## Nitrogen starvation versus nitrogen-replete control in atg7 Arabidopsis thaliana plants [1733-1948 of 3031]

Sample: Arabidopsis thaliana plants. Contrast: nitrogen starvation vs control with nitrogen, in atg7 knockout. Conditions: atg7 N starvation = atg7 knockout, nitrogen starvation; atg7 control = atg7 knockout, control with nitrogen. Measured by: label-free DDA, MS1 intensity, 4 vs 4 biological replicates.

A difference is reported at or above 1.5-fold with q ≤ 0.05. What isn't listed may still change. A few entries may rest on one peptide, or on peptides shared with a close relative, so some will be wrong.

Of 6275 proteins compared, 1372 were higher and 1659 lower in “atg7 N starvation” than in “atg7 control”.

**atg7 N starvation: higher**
P4H2 (Prolyl 4-hydroxylase 2): 1.9-fold, 4/4 agree, q=4e-05; CRT3 (Calreticulin-3): 1.9-fold, 4/4 agree, q=2e-05; GSTU13 (Glutathione S-transferase U13): 1.9-fold, 4/4 agree, q=1e-06; EMB1187 (Probable ethanolamine kinase): 1.9-fold, 4/4 agree, q=6e-06; At3g51890 (Clathrin light chain 3): 1.9-fold, 4/4 agree, q=0.0003; TOL2 (TOM1-like protein 2): 1.9-fold, 4/4 agree, q=0.0001; XK1 (D-ribulose kinase): 1.9-fold, 4/4 agree, q=0.02; RIC11 (CRIB domain-containing protein RIC11): 1.9-fold, 4/4 agree, q=0.004; AT5G47340.1: 1.9-fold, 4/4 agree, q=0.003; EXA1 (Protein ESSENTIAL FOR POTEXVIRUS ACCUMULATION 1): 1.9-fold, 4/4 agree, q=0.008; GGP3 (Gamma-glutamyl peptidase 3): 1.9-fold, 4/4 agree, q=0.002; BSK3 (Serine/threonine-protein kinase BSK3): 1.9-fold, 4/4 agree, q=0.03.
At2g04650 (KONJAC 2): 1.9-fold, 4/4 agree, q=4e-05; FATA (Oleoyl-acyl carrier protein thioesterase 1, chloroplastic): 1.9-fold, 4/4 agree, q=0.0002; At1g18440 (Peptidyl-tRNA hydrolase, chloroplastic): 1.9-fold, 3/3 agree, q=0.02; MSD2 (Superoxide dismutase [Mn] 2, mitochondrial): 1.9-fold, 4/4 agree, q=0.0001; At1g05720 (Selenoprotein F): 1.9-fold, 4/4 agree, q=3e-05; At5g23830 (MD-2-related lipid-recognition domain-containing protein): 1.9-fold, 4/4 agree, q=5e-05; At1g15400 (Uncharacterized protein At1g15400): 1.9-fold, 4/4 agree, q=0.005; CUTA (Protein CutA, chloroplastic): 1.9-fold, 4/4 agree, q=4e-05; PDC2 (Pyruvate decarboxylase 2): 1.9-fold, 4/4 agree, q=5e-06; COAD (Phosphopantetheine adenylyltransferase): 1.9-fold, 4/4 agree, q=0.0002; XDH1 (Xanthine dehydrogenase 1): 1.9-fold, 4/4 agree, q=0.001; ETFB (Electron transfer flavoprotein subunit beta, mitochondrial): 1.9-fold, 4/4 agree, q=9e-06.
P4H4 (Probable prolyl 4-hydroxylase 4): 1.9-fold, 4/4 agree, q=0.002; ALAAT2 (Alanine aminotransferase 2, mitochondrial): 1.9-fold, 4/4 agree, q=4e-06; CYN (Cyanate hydratase): 1.9-fold, 4/4 agree, q=5e-07; ACLA-2 (ATP-citrate synthase alpha chain protein 2): 1.9-fold, 4/4 agree, q=1e-05; ADF2 (Actin-depolymerizing factor 2): 1.9-fold, 4/4 agree, q=0.0003; DLD (D-lactate dehydrogenase [cytochrome], mitochondrial): 1.9-fold, 4/4 agree, q=5e-05; KAI2 (Probable esterase KAI2): 1.9-fold, 4/4 agree, q=0.0006; SUS1 (Sucrose synthase 1): 1.9-fold, 4/4 agree, q=7e-07; PFK1 (ATP-dependent 6-phosphofructokinase 1): 1.9-fold, 4/4 agree, q=4e-05; DPE2 (4-alpha-glucanotransferase DPE2): 1.9-fold, 4/4 agree, q=0.0003; PGM (Phosphoglycerate mutase-like protein): 1.9-fold, 4/4 agree, q=0.002; At1g20760 (Arabidopsis thaliana EH domain containing protein 1): 1.9-fold, 4/4 agree, q=0.004.
GPX6 (Probable phospholipid hydroperoxide glutathione peroxidase 6, mitochondrial): 1.9-fold, 4/4 agree, q=3e-06; At2g21270 (ubiquitin fusion degradation 1): 1.9-fold, 4/4 agree, q=3e-06; CML10 (Calmodulin-like protein 10): 1.9-fold, 4/4 agree, q=0.02; AT5G17910.3: 1.9-fold, 4/4 agree, q=4e-05; PDF2.3 (Defensin-like protein 1): 1.9-fold, 4/4 agree, q=0.008; UEV1B (Ubiquitin-conjugating enzyme E2 variant 1B): 1.9-fold, 4/4 agree, q=0.01; UGLYAH ((S)-ureidoglycine aminohydrolase): 1.9-fold, 4/4 agree, q=7e-05; NUDT15 (Nudix hydrolase 15, mitochondrial): 1.9-fold, 4/4 agree, q=2e-05; WIN2 (Probable protein phosphatase 2C 59): 1.9-fold, 4/4 agree, q=0.0006; At3g06040 (Ribosomal protein L12/ ATP-dependent Clp protease adaptor protein ClpS family protein): 1.9-fold, 4/4 agree, q=0.02; AT4G16330.2: 1.9-fold, 4/4 agree, q=0.0004; ENODL14 (Early nodulin-like protein 14): 1.9-fold, 4/4 agree, q=8e-06.
HSP70-4 (Heat shock 70 kDa protein 4): 1.9-fold, 4/4 agree, q=0.001; VP22-1 (Vacuolar protein sorting-associated protein 22 homolog 1): 1.9-fold, 4/4 agree, q=0.005; At4g22485 (Bifunctional inhibitor/lipid-transfer protein/seed storage 2S albumin superfamily protein): 1.9-fold, 4/4 agree, q=0.004; At1g07750 (AT1G07750 protein): 1.9-fold, 4/4 agree, q=1e-05; SPMS (Spermine synthase): 1.9-fold, 4/4 agree, q=4e-06; At5g39570 (Uncharacterized protein At5g39570): 1.9-fold, 4/4 agree, q=0.0002; CXE13 (Probable carboxylesterase 13): 1.9-fold, 4/4 agree, q=0.002; ARD4 (Acireductone dioxygenase 4): 1.9-fold, 4/4 agree, q=3e-05; HIPP25 (Heavy metal-associated isoprenylated plant protein 25): 1.9-fold, 4/4 agree, q=0.004; At1g04290 ((thale cress) hypothetical protein): 1.9-fold, 4/4 agree, q=0.006; At5g66420 (AT5g66420/K1F13_7): 1.9-fold, 4/4 agree, q=9e-07; AT2G47960.1: 1.9-fold, 4/4 agree, q=2e-06.
BAK1 (BRASSINOSTEROID INSENSITIVE 1-associated receptor kinase 1): 1.9-fold, 4/4 agree, q=0.008; SBT1.7 (Subtilisin-like protease SBT1.7): 1.9-fold, 4/4 agree, q=7e-06; At2g10950 (BSD domain-containing protein): 1.9-fold, 4/4 agree, q=0.0005; At4g29530 (Thiamine phosphate phosphatase-like protein): 1.9-fold, 4/4 agree, q=0.01; At4g32960 (BRISC and BRCA1-A complex member 1): 1.9-fold, 4/4 agree, q=0.02; At2g18690 (Transmembrane protein): 1.9-fold, 4/4 agree, q=0.0003; ALDH7B4 (Aldehyde dehydrogenase family 7 member B4): 1.9-fold, 4/4 agree, q=5e-06; At5g53140 (Probable protein phosphatase 2C 76): 1.9-fold, 4/4 agree, q=2e-06; At2g46140 (Desiccation-related protein At2g46140): 1.9-fold, 4/4 agree, q=3e-05; GC6 (Golgin candidate 6): 1.9-fold, 4/4 agree, q=7e-06; EDR1 (Serine/threonine-protein kinase EDR1): 1.9-fold, 4/4 agree, q=0.01; NPF8.1 (Protein NRT1/ PTR FAMILY 8.1): 1.9-fold, 4/4 agree, q=0.003.
VAMP711 (Vesicle-associated membrane protein 711): 1.9-fold, 4/4 agree, q=0.0001; UGT92A1 (UDP-glycosyltransferase 92A1): 1.9-fold, 4/4 agree, q=4e-05; At1g50570 (At1g50570): 1.9-fold, 4/4 agree, q=0.001; RGTB1 (Geranylgeranyl transferase type-2 subunit beta 1): 1.9-fold, 4/4 agree, q=0.0006; At2g44790 (Uclacyanin-2): 1.9-fold, 4/4 agree, q=0.0005; At1g77480 (Aspartic proteinase Asp1): 1.8-fold, 4/4 agree, q=0.04; SDR3a (Short-chain dehydrogenase reductase 3a): 1.8-fold, 4/4 agree, q=0.02; PFK7 (ATP-dependent 6-phosphofructokinase 7): 1.8-fold, 4/4 agree, q=5e-06; VTI11 (Vesicle transport v-SNARE 11): 1.8-fold, 4/4 agree, q=6e-06; ECH2 (Enoyl-CoA hydratase 2, peroxisomal): 1.8-fold, 4/4 agree, q=6e-07; AT5G47950.1 (HXXXD-type acyl-transferase family protein, BRASSINOSTEROID INACTIVATOR2): 1.8-fold, 4/4 agree, q=0.0003; SDR4 (Short-chain dehydrogenase reductase 4): 1.8-fold, 4/4 agree, q=8e-05.
ARGAH2 (Arginase 2, chloroplastic/mitochondrial): 1.8-fold, 4/4 agree, q=0.0001; SAHH2 (Adenosylhomocysteinase 2): 1.8-fold, 4/4 agree, q=1e-05; At3g45310 (Thiol protease aleurain-like): 1.8-fold, 4/4 agree, q=0.0002; NADK3 (NADH kinase): 1.8-fold, 4/4 agree, q=0.02; HSP70-18 (Heat shock 70 kDa protein 18): 1.8-fold, 2/2 agree, q=0.02; SCPL50 (Serine carboxypeptidase-like 50): 1.8-fold, 4/4 agree, q=2e-05; At1g61710 (Cysteine/Histidine-rich C1 domain family protein): 1.8-fold, 4/4 agree, q=0.02; AGD6 (Probable ADP-ribosylation factor GTPase-activating protein AGD6): 1.8-fold, 4/4 agree, q=2e-05; At4g02340 (soluble epoxide hydrolase): 1.8-fold, 4/4 agree, q=2e-06; DJ1D (Protein DJ-1 homolog D): 1.8-fold, 4/4 agree, q=0.0004; At5g56260 (Putative 4-hydroxy-4-methyl-2-oxoglutarate aldolase 3): 1.8-fold, 4/4 agree, q=2e-06; SHM4 (Serine hydroxymethyltransferase 4): 1.8-fold, 4/4 agree, q=2e-07.
PPC3-1.2 (Probable protein phosphatase 2C 20): 1.8-fold, 4/4 agree, q=8e-06; GSTF8 (Glutathione S-transferase F8, chloroplastic): 1.8-fold, 4/4 agree, q=2e-06; PRA1F3 (PRA1 family protein F3): 1.8-fold, 4/4 agree, q=0.002; AT3G23570.2: 1.8-fold, 4/4 agree, q=6e-06; GRF5 (14-3-3-like protein GF14 upsilon): 1.8-fold, 4/4 agree, q=3e-06; AT5G16660.1: 1.8-fold, 4/4 agree, q=0.01; LOX1 (Linoleate 9S-lipoxygenase 1): 1.8-fold, 4/4 agree, q=1e-05; At1g63010 (SPX domain-containing membrane protein At1g63010): 1.8-fold, 4/4 agree, q=0.03; CAD4 (Cinnamyl alcohol dehydrogenase 4): 1.8-fold, 4/4 agree, q=4e-06; At4g29680 (Alkaline-phosphatase-like family protein): 1.8-fold, 4/4 agree, q=5e-05; PPDK (Pyruvate, phosphate dikinase 1, chloroplastic): 1.8-fold, 4/4 agree, q=7e-06; LIP5 (Protein HOMOLOG OF MAMMALIAN LYST-INTERACTING PROTEIN 5): 1.8-fold, 4/4 agree, q=0.001.

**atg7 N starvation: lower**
KUA1 (Transcription factor KUA1): 2.7-fold, 4/4 agree, q=0.0002; GLU1 (Ferredoxin-dependent glutamate synthase 1, chloroplastic/mitochondrial): 2.7-fold, 4/4 agree, q=5e-08; At1g27752 (Ubiquitin system component Cue protein): 2.7-fold, 4/4 agree, q=0.002; FTSZ2-1 (Cell division protein FtsZ homolog 2-1, chloroplastic): 2.7-fold, 4/4 agree, q=2e-07; PSB27-1 (Photosystem II repair protein PSB27-H1, chloroplastic): 2.7-fold, 4/4 agree, q=0.0009; DJA6 (Chaperone protein dnaJ A6, chloroplastic): 2.7-fold, 4/4 agree, q=0.003; PHOX4 (Protein PHOX4): 2.7-fold, 4/4 agree, q=0.001; RIBA1 (Bifunctional riboflavin biosynthesis protein RIBA 1, chloroplastic): 2.7-fold, 4/4 agree, q=3e-07; PHF1 (SEC12-like protein 1): 2.7-fold, 3/3 agree, q=0.002; AT2G23171.1 (unknown protein): 2.7-fold, 4/4 agree, q=0.002; At3g51140 (DnaJ (DUF3353)): 2.7-fold, 4/4 agree, q=1e-06; At4g12310 (cytochrome P450, family 706, subfamily A, polypeptide 5): 2.6-fold, 2/2 agree, q=0.03; RPL7AA (Large ribosomal subunit protein eL8z): 2.6-fold, 4/4 agree, q=3e-05; At3g25750 (Putative F-box protein At3g25750): 2.6-fold, 4/4 agree, q=0.0002; rps5 (Small ribosomal subunit protein uS5c): 2.6-fold, 4/4 agree, q=7e-07; RP1 (Pyruvate, phosphate dikinase regulatory protein 1, chloroplastic): 2.6-fold, 4/4 agree, q=5e-06.
At4g38225 (Glycerol kinase): 2.6-fold, 3/3 agree, q=0.002; PGK1 (Phosphoglycerate kinase 1, chloroplastic): 2.6-fold, 4/4 agree, q=8e-08; CYP95 (Peptidyl-prolyl cis-trans isomerase CYP95): 2.6-fold, 3/3 agree, q=0.003; SHM1 (Serine hydroxymethyltransferase 1, mitochondrial): 2.6-fold, 4/4 agree, q=1e-07; E1-BETA-2 (Pyruvate dehydrogenase E1 component subunit beta-3, chloroplastic): 2.6-fold, 4/4 agree, q=1e-06; GPX1 (Phospholipid hydroperoxide glutathione peroxidase 1, chloroplastic): 2.6-fold, 4/4 agree, q=3e-07; RH24 (DEAD-box ATP-dependent RNA helicase 24): 2.6-fold, 4/4 agree, q=0.0006; At4g23620 (Ribosomal protein L25/Gln-tRNA synthetase, anti-codon-binding domain-containing protein): 2.6-fold, 4/4 agree, q=6e-06; SEC6 (Exocyst complex component SEC6): 2.6-fold, 4/4 agree, q=9e-07; ABCI6 (ABC transporter I family member 6, chloroplastic): 2.6-fold, 4/4 agree, q=3e-07; At5g17840 ((thale cress) hypothetical protein): 2.6-fold, 4/4 agree, q=0.0008; PIP1-2 (Aquaporin PIP1-2): 2.6-fold, 4/4 agree, q=2e-06; At4g23050 (non-specific serine/threonine protein kinase): 2.6-fold, 4/4 agree, q=4e-05; MAM1 (Methylthioalkylmalate synthase 1, chloroplastic): 2.6-fold, 4/4 agree, q=2e-05; ALT3 (Acyl-acyl carrier protein thioesterase ATL3, chloroplastic): 2.6-fold, 4/4 agree, q=0.005; RPS15AD (Small ribosomal subunit protein uS8x): 2.6-fold, 3/3 agree, q=2e-05.
RPS17 (Small ribosomal subunit protein uS17c): 2.6-fold, 4/4 agree, q=7e-06; CLPF (Clp protease adapter protein ClpF, chloroplastic): 2.6-fold, 4/4 agree, q=2e-06; CHX17 (Cation/H(+) antiporter 17): 2.6-fold, 4/4 agree, q=2e-06; At3g15360 (Thioredoxin M4, chloroplastic): 2.6-fold, 4/4 agree, q=3e-07; RH11 (DEAD-box ATP-dependent RNA helicase 11): 2.6-fold, 4/4 agree, q=4e-07; At1g32160 (At1g32160/F3C3_6): 2.6-fold, 4/4 agree, q=0.01; At4g37300 (maternal effect embryo arrest 59): 2.6-fold, 4/4 agree, q=2e-06; At1g06240 (Uncharacterized protein At1g06240): 2.6-fold, 3/3 agree, q=0.04; LHCA2 (Photosystem I chlorophyll a/b-binding protein 2, chloroplastic): 2.6-fold, 4/4 agree, q=0.0006; ISPE (4-diphosphocytidyl-2-C-methyl-D-erythritol kinase, chloroplastic): 2.6-fold, 4/4 agree, q=9e-07; PAE11 (Pectin acetylesterase 11): 2.5-fold, 4/4 agree, q=5e-07; ABCB28 (ABC transporter B family member 28): 2.5-fold, 4/4 agree, q=1e-05; At4g21105 (Cytochrome-c oxidase/ electron carrier): 2.5-fold, 4/4 agree, q=3e-05; NIA2 (Nitrate reductase [NADH] 2): 2.5-fold, 4/4 agree, q=2e-06; SS3 (Starch synthase 3, chloroplastic/amyloplastic): 2.5-fold, 4/4 agree, q=5e-05; At1g48200 (At1g48200): 2.5-fold, 3/3 agree, q=0.003.
At1g32060 (Phosphoribulokinase, chloroplastic): 2.5-fold, 4/4 agree, q=4e-06; CYP71B5 (Cytochrome P450 71B5): 2.5-fold, 4/4 agree, q=3e-05; At1g73940 ((thale cress) hypothetical protein): 2.5-fold, 2/2 agree, q=0.02; PIP2-2 (Aquaporin PIP2-2): 2.5-fold, 4/4 agree, q=8e-06; PIP1-3 (Aquaporin PIP1-3): 2.5-fold, 4/4 agree, q=3e-05; At4g33760 (Aspartate--tRNA ligase, chloroplastic/mitochondrial): 2.5-fold, 4/4 agree, q=1e-05; PER39 (Peroxidase 39): 2.5-fold, 4/4 agree, q=9e-07; WDR55 (WD repeat-containing protein 55): 2.5-fold, 4/4 agree, q=9e-06; VPS33 (Vacuolar protein-sorting-associated protein 33 homolog): 2.5-fold, 4/4 agree, q=5e-05; AT3G24160.1 (putative type 1 membrane protein): 2.5-fold, 4/4 agree, q=0.0001; PATROL1 (Protein unc-13 homolog): 2.5-fold, 2/2 agree, q=0.006; At5g64270 (Nuclear protein-like): 2.5-fold, 4/4 agree, q=0.0002; AUX1 (Auxin transporter protein 1): 2.5-fold, 4/4 agree, q=0.0004; FTRA1 (Ferredoxin-thioredoxin reductase subunit A1, chloroplastic): 2.5-fold, 4/4 agree, q=7e-06; At2g20440 (Ypt/Rab-GAP domain of gyp1p superfamily protein): 2.5-fold, 4/4 agree, q=0.005; RPL27B (Large ribosomal subunit protein eL27y): 2.5-fold, 4/4 agree, q=2e-06.
PRP19A (Pre-mRNA-processing factor 19 homolog 1): 2.5-fold, 4/4 agree, q=5e-06; OVA1 (Methionine--tRNA ligase, chloroplastic/mitochondrial): 2.5-fold, 4/4 agree, q=4e-07; OSCA1.8 (Hyperosmolality-gated Ca2+ permeable channel 1.8): 2.5-fold, 4/4 agree, q=0.002; At5g26710 (Glutamate--tRNA ligase, cytoplasmic): 2.5-fold, 4/4 agree, q=5e-07; At1g06690 (Uncharacterized oxidoreductase At1g06690, chloroplastic): 2.5-fold, 4/4 agree, q=0.001; PDIL2-2 (Protein disulfide-isomerase like 2-2): 2.5-fold, 4/4 agree, q=4e-05; At5g02160 (FtsH5 Interacting Protein): 2.5-fold, 3/3 agree, q=0.001; CYP71B34 (Cytochrome P450 71B34): 2.5-fold, 4/4 agree, q=0.001; PVA11 (Vesicle-associated protein 1-1): 2.5-fold, 4/4 agree, q=4e-05; CPN60B2 (Chaperonin 60 subunit beta 2, chloroplastic): 2.5-fold, 4/4 agree, q=6e-08; FAB2 (Stearoyl-[acyl-carrier-protein] 9-desaturase 7, chloroplastic): 2.5-fold, 4/4 agree, q=1e-07; DHDPS2 (4-hydroxy-tetrahydrodipicolinate synthase 2, chloroplastic): 2.5-fold, 4/4 agree, q=5e-07; RPL35 (Large ribosomal subunit protein bL35c): 2.5-fold, 4/4 agree, q=0.0004; PAP85 (Vicilin-like seed storage protein At3g22640): 2.5-fold, 4/4 agree, q=0.04; IQD31 (Protein IQ-DOMAIN 31): 2.5-fold, 4/4 agree, q=0.0002; CARA (Carbamoyl phosphate synthase small chain, chloroplastic): 2.5-fold, 4/4 agree, q=1e-06.
UGT73B1 (UDP-glycosyltransferase 73B1): 2.5-fold, 4/4 agree, q=1e-06; At1g43860 (At1g43860): 2.4-fold, 4/4 agree, q=0.002; BIO2 (Biotin synthase, mitochondrial): 2.4-fold, 4/4 agree, q=2e-06; VPS2.1 (Vacuolar protein sorting-associated protein 2 homolog 1): 2.4-fold, 2/2 agree, q=0.003; At2g34970 (Translation initiation factor eIF2B subunit epsilon): 2.4-fold, 4/4 agree, q=2e-06; RPL35A (Large ribosomal subunit protein uL29z): 2.4-fold, 4/4 agree, q=2e-05; ECT3 (YTH domain-containing protein ECT3): 2.4-fold, 4/4 agree, q=0.0002; ADT1 (Arogenate dehydratase/prephenate dehydratase 1, chloroplastic): 2.4-fold, 4/4 agree, q=0.03; RPL24A (Large ribosomal subunit protein eL24z): 2.4-fold, 4/4 agree, q=8e-06; IPMS1 (2-isopropylmalate synthase 1, chloroplastic): 2.4-fold, 4/4 agree, q=5e-07; At5g14260 (Uncharacterized protein At5g14260): 2.4-fold, 4/4 agree, q=7e-07; At1g19530 (RGA Target 1): 2.4-fold, 4/4 agree, q=8e-05; PIP1-1 (Aquaporin PIP1-1): 2.4-fold, 4/4 agree, q=4e-06; GATC (Glutamyl-tRNA(Gln) amidotransferase subunit C, chloroplastic/mitochondrial): 2.4-fold, 4/4 agree, q=0.0002; LPA3 (Protein LPA3): 2.4-fold, 4/4 agree, q=0.0001; petA (Cytochrome f): 2.4-fold, 4/4 agree, q=0.0003.
GSA1 (Glutamate-1-semialdehyde 2,1-aminomutase 1, chloroplastic): 2.4-fold, 4/4 agree, q=1e-07; ZDS1 (Zeta-carotene desaturase, chloroplastic/chromoplastic): 2.4-fold, 4/4 agree, q=8e-07; FAX7 (Protein FATTY ACID EXPORT 7): 2.4-fold, 4/4 agree, q=0.001; RBP47A (Polyadenylate-binding protein RBP47A): 2.4-fold, 4/4 agree, q=2e-05; At1g09150 ((thale cress) hypothetical protein): 2.4-fold, 4/4 agree, q=1e-06; ELP1 (Elongator complex protein 1): 2.4-fold, 4/4 agree, q=8e-06; At1g51060 (Probable histone H2A.1): 2.4-fold, 4/4 agree, q=8e-06; EIF2B (Eukaryotic translation initiation factor 2 subunit beta): 2.4-fold, 4/4 agree, q=1e-06; SPP (Signal peptide peptidase): 2.4-fold, 4/4 agree, q=0.01; APC7 (Anaphase-promoting complex subunit 7): 2.4-fold, 4/4 agree, q=0.0001; FAP2 (Fatty-acid-binding protein 2): 2.4-fold, 4/4 agree, q=0.0002; SE (Serrate RNA effector molecule): 2.4-fold, 4/4 agree, q=0.004.